**Nudt16l1 Tudor-interacting repair regulator protein, Mus musculus**

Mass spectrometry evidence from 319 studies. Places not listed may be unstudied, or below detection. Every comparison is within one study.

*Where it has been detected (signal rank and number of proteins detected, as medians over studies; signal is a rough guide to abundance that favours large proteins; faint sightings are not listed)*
  round spermatids [no. 850 of 6100 (2 studies, 760 to 940)]
  lens fiber cells [no. 650 of 2300 (1 study)]
  dorsal root ganglion macrophages [no. 680 of 1900 (1 study)]
  activated B cells [no. 1500 of 7800 (2 studies, 1400 to 1500)]
  marginal zone B cells [no. 1200 of 4900 (1 study)]
  splenic marginal zone B cells [no. 1200 of 4900 (1 study)]
  lens [no. 990 of 3100 (2 studies, 820 to 1200)]
  thymus [no. 1600 of 7800 (3 studies, 1500 to 2000)]
  spermatocytes [no. 1600 of 7000 (1 study)]
  peripheral nerve [no. 1100 of 2900 (1 study)]
  neocortex [no. 1400 of 5100 (1 study)]
  mini-oocytes [no. 1600 of 6000 (1 study)]
  somites [no. 1800 of 7500 (1 study)]
  neuroblastoma tumor [no. 2000 of 8200 (2 studies, 1800 to 2100)]
  spleen B cells [no. 1700 of 5900 (2 studies)]
  neural progenitor cells [no. 1500 of 4600 (2 studies)]
  pancreatic epithelial cells [no. 1600 of 5400 (1 study)]
  microglia [no. 1800 of 6100 (8 studies, middle half 1500 to 1900)]
  spleen T cells [no. 1300 of 3300 (1 study)]
  anterior presomitic mesoderm [no. 2000 of 7500 (1 study)]
  testis [no. 1700 of 5500 (8 studies, middle half 1400 to 2100)]
  neural stem cells [no. 1900 of 6200 (2 studies, 1500 to 2200)]
  B16 cells [no. 1800 of 5600 (1 study)]
  naive CD4+ T cells [no. 1300 of 3100 (1 study)]
  mIMCD3 cells [no. 1800 of 5400 (1 study)]
  T-cell blasts [no. 1500 of 4100 (1 study)]
  cortical GFP-negative cells [no. 1400 of 3200 (1 study)]
  spermatogonia [no. 2000 of 7300 (1 study)]
  cortical cultures (Mus musculus with Human alphaherpesvirus 1) [no. 1500 of 4100 (1 study)]
  leukemia stem cells [no. 1900 of 6100 (2 studies, 1800 to 2000)]
  cortical cultures [no. 1600 of 4200 (1 study)]
  Neuro-2a cells [no. 2100 of 7200 (2 studies, 1400 to 2900)]
  inhibitory forebrain neurons [no. 1500 of 3800 (1 study)]
  posterior presomitic mesoderm [no. 2200 of 7400 (1 study)]
  ovary [no. 2100 of 6900 (2 studies, 2000 to 2200)]
  spinal cord stem cell cultures [no. 1800 of 4900 (1 study)]
  AML cells [no. 1900 of 5600 (1 study)]
  head [no. 1900 of 5800 (1 study)]
  CD8+ T cells [no. 2100 of 6700 (11 studies, middle half 1700 to 2700)]
  preosteoclasts [no. 1900 of 5600 (1 study)]
  cytotoxic T cells [no. 2100 of 6600 (5 studies, 1800 to 3200)]
  spleen [no. 2200 of 7000 (10 studies, middle half 2000 to 2500)]
  retinal progenitor cells [no. 1800 of 4700 (1 study)]
  embryonic cerebral cortex [no. 2200 of 6200 (2 studies, 1600 to 2700)]
  embryo head [no. 2400 of 7400 (1 study)]
  spinal cord macrophages [no. 2600 of 8400 (1 study)]
  glomeruli [no. 2800 of 9700 (1 study)]
  cultured microglia [no. 2400 of 7000 (1 study)]
  embryonic stem cells [no. 2000 of 5100 (20 studies, middle half 1600 to 2400)]
  pluripotent stem cells [no. 2400 of 7000 (1 study)]
  back skin [no. 1800 of 3600 (1 study)]
  γδT17 cells [no. 2300 of 6100 (1 study)]
  T cells [no. 2500 of 6800 (2 studies, 2100 to 3000)]
  CD4+ T cells [no. 2500 of 6600 (6 studies, 2100 to 3000)]
  primary neurons [no. 3000 of 9200 (1 study)]
  bone marrow pro/pre-B cells [no. 2000 of 4200 (1 study)]
  hematopoietic progenitor cells [no. 2600 of 6600 (1 study)]
  gastruloids [no. 2200 of 5000 (1 study)]
  lung tumor [no. 2200 of 5000 (2 studies, 2100 to 2400)]
  full-grown oocytes [no. 2100 of 4200 (1 study)]
  embryo [no. 2400 of 5400 (2 studies, 1800 to 2900)]
  forepaw [no. 1900 of 3500 (1 study)]
  peritoneal macrophages [no. 2700 of 6800 (1 study)]
  blood myeloid cells [no. 2500 of 6000 (1 study)]
  bone marrow [no. 2900 of 7600 (2 studies, 2600 to 3100)]
  blood progenitor cells [no. 3000 of 8300 (1 study)]
  colon (Mus musculus with Citrobacter rodentium) [no. 2300 of 4700 (1 study)]
  immortalized macrophages [no. 2300 of 4900 (1 study)]
  soleus muscle [no. 2300 of 4800 (1 study)]
  paw skin [no. 2800 of 6900 (2 studies, 2200 to 3400)]
  activated splenocytes [no. 2400 of 5000 (1 study)]
  tail tendon [no. 1600 of 2300 (1 study)]
  BV-2 cells [no. 2700 of 6200 (3 studies, 2300 to 2800)]
  retina [no. 2600 of 5900 (6 studies, 2200 to 3900)]
  skeletal muscle [no. 2800 of 6500 (3 studies, 2500 to 3600)]
  MEF cells [no. 2500 of 5100 (1 study)]
  cardiac outflow tract [no. 2800 of 6200 (1 study)]
  CGR8 cells [no. 2700 of 6000 (1 study)]
  brainstem [no. 2500 of 5000 (2 studies, 2100 to 2900)]
  B cells [no. 2900 of 6800 (2 studies, 1700 to 4100)]
  splenic red pulp macrophages [no. 2900 of 6400 (1 study)]
  embryonic fibroblasts [no. 2900 of 6400 (13 studies, middle half 2700 to 3600)]
  Ba/F3 cells [no. 2700 of 5300 (2 studies, 1800 to 3500)]
  hepatoma cells [no. 3400 of 8600 (1 study)]
  dentate gyrus granule cell layer [no. 2300 of 3700 (1 study)]
  jejunum [no. 3200 of 7600 (2 studies, 2300 to 4200)]
  GT1-7 cells [no. 2300 of 3700 (1 study)]
  cortical neurons [no. 2900 of 6000 (5 studies, 1500 to 5000)]
  kidney [no. 3200 of 7100 (8 studies, middle half 2100 to 3800)]
  B16-F10 cells [no. 3200 of 7400 (1 study)]
  podocytes [no. 2800 of 5500 (2 studies, 2400 to 3300)]
  MIN6 cells [no. 2900 of 5600 (2 studies, 1900 to 3800)]
  CLU177 cells [no. 2500 of 4100 (1 study)]
  NIH-3T3 cells [no. 2900 of 5800 (4 studies, 2400 to 3100)]
  hippocampal neurons [no. 3300 of 7300 (2 studies, 2500 to 4100)]
  fetal liver HSPCs [no. 2200 of 3300 (1 study)]
  LM3 cells [no. 3000 of 5800 (1 study)]
  C2C12 myotubes [no. 2900 of 5300 (2 studies, 1500 to 4200)]
  cerebellum [no. 3100 of 6000 (5 studies, 1900 to 3900)]
  Th17 cells [no. 3100 of 6000 (1 study)]
  hippocampus [no. 3100 of 6100 (14 studies, middle half 2600 to 3600)]
  stomach [no. 3500 of 7700 (3 studies, 2400 to 4300)]
  cancer-associated fibroblasts [no. 3000 of 5500 (1 study)]
  heart [no. 3300 of 6800 (2 studies, 3200 to 3400)]
  J774A.1 cells [no. 3100 of 5900 (1 study)]
  lung [no. 3300 of 7000 (9 studies, middle half 2700 to 4200)]
  mesangial cells [no. 2400 of 3500 (1 study)]
  kidney glomerulus [no. 3800 of 8800 (1 study)]
  glomerulus [no. 3200 of 6100 (3 studies, 2800 to 3500)]
  Pfa1 cells [no. 2600 of 4100 (1 study)]
  immortalized bone marrow-derived macrophages [no. 2900 of 5100 (3 studies, 2300 to 3100)]
  intestinal epithelial cells [no. 3500 of 7300 (1 study)]
  brain endothelial cells [no. 3500 of 7200 (1 study)]
  midbrain [no. 3000 of 5100 (1 study)]
  Th2 cells [no. 3500 of 7200 (2 studies, 2700 to 4300)]
  astrocytes [no. 3400 of 6800 (2 studies, 3000 to 3800)]
  BMA3.1A7 cells [no. 3100 of 5500 (1 study)]
  aorta [no. 2900 of 4600 (2 studies, 2500 to 3200)]
  cardiomyocytes [no. 3100 of 5500 (1 study)]
  adipose tissue [no. 3400 of 6500 (1 study)]
  bone marrow-derived macrophages [no. 3400 of 6300 (6 studies, 2900 to 5400)]
  colon [no. 4000 of 8800 (3 studies, 3800 to 4200)]
  bone marrow monocytes [no. 2700 of 4100 (1 study)]
  RAW264.7 cells [no. 3200 of 5700 (2 studies, 2700 to 3700)]
  bone marrow inflammatory monocytes [no. 3500 of 6700 (1 study)]
  brain [no. 3600 of 6900 (17 studies, middle half 2900 to 4200)]
  large intestine [no. 3700 of 7300 (1 study)]
  hypothalamus [no. 3600 of 6700 (4 studies, 2300 to 4400)]
  fibroblasts [no. 3900 of 7900 (1 study)]
  MutuDC cells [no. 3600 of 6400 (1 study)]
  dorsal root ganglion [no. 4200 of 8800 (2 studies, 4100 to 4300)]
  bone marrow neutrophils [no. 2900 of 4200 (1 study)]
  liver [no. 3700 of 6900 (14 studies, middle half 3400 to 4700)]
  Hoxb8 progenitor cells [no. 3100 of 4800 (1 study)]
  sciatic nerve [no. 3600 of 6400 (3 studies, 1200 to 4300)]
  thoracic aorta [no. 4000 of 7900 (1 study)]
  Hepa 1-6 cells [no. 3500 of 6100 (2 studies, 2900 to 4200)]
  LLC cells [no. 3300 of 5500 (1 study)]
  gonadal adipose tissue [no. 3600 of 6400 (1 study)]
  preCFU-E bone marrow progenitors [no. 3000 of 4400 (1 study)]
  kidney tubules [no. 3700 of 6600 (1 study)]
  small cell lung cancer cells [no. 3500 of 5700 (1 study)]
  pancreatic islets [no. 4300 of 8400 (3 studies, 4100 to 6000)]
  C2C12 cells [no. 3600 of 6100 (2 studies, 3200 to 4100)]
  intestine [no. 4100 of 7800 (2 studies, 4000 to 4300)]
  visceral adipose tissue [no. 4400 of 8700 (1 study)]
  prefrontal cortex [no. 3700 of 6200 (1 study)]
  subcutaneous adipose tissue [no. 4400 of 8700 (1 study)]
  cerebral cortex [no. 3900 of 6900 (6 studies, 2400 to 5700)]
  pancreatic cancer organoids [no. 3400 of 5100 (1 study)]
  nucleus accumbens [no. 3500 of 5400 (1 study)]
  muscle stem cells [no. 3700 of 5900 (2 studies, 2900 to 4500)]
  spinal cord [no. 3600 of 5300 (2 studies, 2100 to 5100)]
  subcutaneous white adipose tissue [no. 4200 of 7100 (2 studies, 3700 to 4700)]
  bEnd.3 cells [no. 3600 of 5300 (2 studies, 3500 to 3800)]
  ileum [no. 3900 of 6100 (1 study)]
  pancreas [no. 4400 of 7400 (2 studies, 3900 to 4800)]
  distal colon [no. 4000 of 6000 (1 study)]
  brown adipose tissue [no. 4000 of 6100 (3 studies, 3200 to 5000)]
  ML-1 cells [no. 4400 of 7000 (1 study)]
  colon epithelial cells [no. 4700 of 7700 (1 study)]
  proximal colon [no. 4100 of 5900 (1 study)]
  IMG microglial cells [no. 4700 of 7700 (2 studies, 4600 to 4800)]
  forebrain [no. 4700 of 7600 (1 study)]
  epididymal white adipose tissue [no. 4400 of 6700 (2 studies, 4200 to 4600)]
  diaphragm [no. 4200 of 6100 (1 study)]
  small intestine [no. 4500 of 6900 (1 study)]
  pancreatic cancer cells [no. 4600 of 7100 (1 study)]
  cortex [no. 4600 of 6700 (1 study)]
  thalamus [no. 5400 of 8800 (1 study)]
  gonadal white adipocytes [no. 5300 of 7600 (1 study)]

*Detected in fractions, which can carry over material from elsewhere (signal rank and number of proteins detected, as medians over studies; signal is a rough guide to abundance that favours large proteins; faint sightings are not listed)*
  pachytene/diplotene/diakinesis spermatocytes, chromatin [no. 260 of 2000 (1 study)]
  embryonic stem cells, nuclear extract [no. 580 of 3800 (1 study)]
  embryonic stem cells, chromatin [no. 1100 of 7900 (1 study)]
  embryonic stem cells, nucleus [no. 1200 of 5400 (2 studies, 820 to 1600)]
  bone marrow, membranes [no. 2000 of 8500 (1 study)]

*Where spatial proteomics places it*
  nucleus, non-chromatin [E14TG2a cells]
  nucleus [liver]

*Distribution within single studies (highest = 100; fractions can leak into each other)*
  microglia 100, cultured microglia 18, BV-2 cells 16
  bone marrow 100, spleen 87, stomach 70, lung 65, down to kidney 43
  paw skin 100, dorsal root ganglion 40, sciatic nerve 32, dorsal spinal cord 25
  fractions of neural stem cells: nucleus 100, whole 22, cytosol 18
  fractions of 4T1 cells: small extracellular vesicles 100, large extracellular vesicles 53, blebbisomes 43, motile vesicles 37, down to 2800 g pellet 28

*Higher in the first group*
  CYLD-deficient vs wild-type, day 4 of reprogramming — mouse embryonic fibroblasts and early iPSC colonies during reprogramming with Yamanaka factors — 1.8-fold (n=3)
  2i + LIF medium vs serum + LIF medium — chromatin purified by SPACE from 46C mouse embryonic stem cells — 1.6-fold (n=2)
  120 h vs 0 h — mouse embryonic stem cell-derived gastruloids — 1.6-fold (n=3)
  lean-mouse adipocyte EVs (ultracentrifugation) vs vehicle — SILAC heavy-labelled mouse MIN6 insulinoma cells — 1.5-fold (n=4)
  4F mini-oocytes (day 21) vs in vivo fully grown oocytes — oocyte-like cells (mini-oocytes) induced in culture from mouse embryonic stem cells vs fully grown oocytes collected from ovaries of mice — 2.1-fold (n=3)
  Psmb7 knockout vs ROSA control knockout, both stimulated with LPS — RAW264.7-Dox-Cas9 mouse macrophage cells with Cas9 induced by doxycycline — 1.6-fold (n=3)

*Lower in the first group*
  TLR9 ligand added vs none, in wild-type B cells stimulated with anti-IgM and anti-CD40 — splenic CD23+ B cells from mice, purified and stimulated in vitro — 1.3-fold (n=4)
  TLR9 ligand added vs none, in Rock1 knockout B cells stimulated with anti-IgM and anti-CD40 — splenic CD23+ B cells from mice, purified and stimulated in vitro — 1.3-fold (n=4)
  anti-CD40 + IL-4 (40 h) vs naive — B cells purified from lymph nodes of adult C57BL/6 mice — 2.4-fold (n=3)
  anti-IgM + anti-CD40 + IL-4 (40 h) vs naive — B cells purified from lymph nodes of adult C57BL/6 mice — 2-fold (n=3)
  anti-IgM + IL-4 (40 h) vs naive — B cells purified from lymph nodes of adult C57BL/6 mice — 2.6-fold (n=3)
  4 weeks vs 1 week of age — brain of C57BL/6J mice — 1.7-fold (n=9)
  sorafenib vs DMSO — C2C12 mouse myotubes — 1.6-fold (n=3)
  CD3/CD28 stimulation for 48 h vs not stimulated, Foxk1 knockout — CD8+ T cells from wild-type mice — 1.7-fold (n=4)
  72 h of epiblast-like cell induction vs untreated — mouse embryonic stem cells (E14TG2a) differentiated towards epiblast-like cells — 1.5-fold (n=4)
  serum/LIF steady state vs 2iL ground state — mouse E14Tg2a embryonic stem cells — 2-fold (n=3)
  2iL to serum/LIF for 7 days vs 2iL — mouse E14Tg2a embryonic stem cells — 1.6-fold (n=3)
  Elp3 knockout vs control, both DMSO — mouse EPP2 pancreatic cancer cells with doxycycline-induced Cas9 — 1.6-fold (n=5)
  Ctu1 knockout vs control, both with 50 nM rapamycin — mouse EPP2 pancreatic cancer cells with doxycycline-induced Cas9 — 1.7-fold (n=5)
  Elp3 knockout vs control, both with 50 nM rapamycin — mouse EPP2 pancreatic cancer cells with doxycycline-induced Cas9 — 1.7-fold (n=5)
  50 nM rapamycin (40 h) vs DMSO in Ctu1 knockout cells — mouse EPP2 pancreatic cancer cells with doxycycline-induced Cas9 — 1.5-fold (n=5)
  day 4 neutrophils vs day 0 progenitors, control cells — neutrophils differentiated from mouse Hoxb8 cells for 4 days vs mouse Hoxb8 cell-derived progenitors, before differentiation — 2.9-fold (n=3)
  Pam3CSK4 (100 ng/mL, 6 h) vs untreated — immortalized bone-marrow-derived macrophages from mice — 2.8-fold (n=3)
  transfected Kdo2-lipid A (1 ng/mL, 24 h) vs untreated — immortalized bone-marrow-derived macrophages from mice — 2.3-fold (n=3)
  Pam3CSK4 priming then transfected lipid IVa vs untreated — immortalized bone-marrow-derived macrophages from mice — 3.6-fold (n=3)
  4 weeks vs 1 week of age — kidney of C57BL/6J mice — 2.2-fold (n=10)
  late 1-cell embryo vs MII oocyte — mouse oocytes and preimplantation embryos — 1.5-fold (n=3)
  Neisseria OMVs (50 µg/mL, 24 h) vs PBS — mouse macrophages in culture — 1.9-fold (n=3)
  low arginine vs normal arginine medium, both with GCN2iB — mouse MBEC4 brain microvascular endothelial cells — 1.7-fold (n=3)
  Ndufs4 knockout vs non-targeting control — allograft tumors of mouse melanoma cells grown in C57BL/6 mice — 1.6-fold (n=4)
  postnatal day 5 vs day 2 — oocytes isolated from mouse ovaries — 3.1-fold (n=6)
  cold (5 °C) vs thermoneutral (30 °C), 3 weeks — subcutaneous white adipose tissue of male C57BL/6J mice — 1.6-fold (n=5)
  human aromatase overexpression (AROM+) vs wild type — testis of 11-month-old male mice — 1.8-fold (n=3)

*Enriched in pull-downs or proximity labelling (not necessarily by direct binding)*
  NET RNA probe pull-down vs FLUC RNA probe pull-down — lysates of differentiated mouse CAD cells — 4.2-fold (n=4)
  NET RNA probe pull-down vs FLUC RNA probe pull-down — lysates of differentiated mouse Neuro-2a cells — 4.7-fold (n=4)
  TRAK RNA probe pull-down vs FLUC RNA probe pull-down — lysates of differentiated mouse Neuro-2a cells — 3.7-fold (n=4)
  wild-type SFPQ pull-down vs empty vector — co-immunoprecipitations from mouse N2A cells expressing HA-tagged human SFPQ variants or empty vector — 4-fold (n=4)
  altSFPQ pull-down vs empty vector — co-immunoprecipitations from mouse N2A cells expressing HA-tagged human SFPQ variants or empty vector — 3-fold (n=4)
  NLS-truncated SFPQ pull-down vs empty vector — co-immunoprecipitations from mouse N2A cells expressing HA-tagged human SFPQ variants or empty vector — 3.6-fold (n=4)

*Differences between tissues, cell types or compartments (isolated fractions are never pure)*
  MoVes vs small EVs — extracellular vesicles from mouse 4T1 breast cancer cells — 2.3-fold lower (n=3)
  MoVes vs large EVs — extracellular vesicles from mouse 4T1 breast cancer cells — 1.6-fold lower (n=3)
  brain capillary fraction vs whole brain lysate — Mus musculus — 9.9-fold lower (n=4)
  dorsal spinal cord vs dorsal root ganglia — Mus musculus — 1.6-fold lower (n=6)
  kidney vs liver, ZT4 — Mus musculus nuclear extract — 2.3-fold higher (n=3)
  kidney vs liver, ZT10 — Mus musculus nuclear extract — 2.5-fold higher (n=3)
  mesangial cells vs endothelial cells — Mus musculus — 1.7-fold higher (n=5)
  nucleus vs whole cell input — mouse neural stem cells — 4.6-fold higher (n=4)
  nucleus vs cytosol — mouse neural stem cells — 5.4-fold higher (n=4)
  pDC vs cDC1 — Mus musculus — 1.7-fold higher (n=4)
  podocytes vs endothelial cells — Mus musculus — 1.6-fold higher (n=5)
  TIS vs parental cell lysate — Mus musculus T-cell blasts — 7.8-fold lower (n=3)
  exosomes vs parental cell lysate — Mus musculus T-cell blasts — 47-fold lower (n=3)
  TIS vs parental cell lysate — Mus musculus T-cell blasts — 3.2-fold lower (n=3)
  exosomes vs parental cell lysate — Mus musculus T-cell blasts — 1.6-fold lower (n=3)